frl-1 FRL (Formin Related gene in Leukocytes) homolog, Caenorhabditis elegans

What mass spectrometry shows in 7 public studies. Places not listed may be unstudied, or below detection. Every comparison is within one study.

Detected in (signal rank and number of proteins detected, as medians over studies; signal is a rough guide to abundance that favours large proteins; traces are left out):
  young adult: no. 2600 of 5200 (2 studies, 2400 to 2800)
  whole animal: no. 3200 of 6000 (1 study)
  whole organism: no. 3400 of 5300 (1 study)

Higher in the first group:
  whole adult Caenorhabditis elegans worms fed E. coli HT115; adult day 12 vs adult day 2, both control RNAi: 1.7× (n=5)

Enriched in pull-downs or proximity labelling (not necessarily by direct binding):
  streptavidin pull-downs of biotinylated proteins from whole Caenorhabditis elegans animals; DAF-16::TurboID pull-down vs control line pull-down, wild-type background: 170× (n=3)
  streptavidin pull-downs of biotinylated proteins from whole Caenorhabditis elegans animals; DAF-16::TurboID pull-down in daf-2(e1370) vs control line pull-down: 110× (n=3)
  antiserum co-immunoprecipitations from lysate of mixed-stage Caenorhabditis elegans worms; Sip1 pull-down vs pre-immune serum control, at 37 °C: 2.9× (n=3)
  antiserum co-immunoprecipitations from lysate of mixed-stage Caenorhabditis elegans worms; Hsp16.2 pull-down vs pre-immune serum control, at 37 °C: 3.1× (n=3)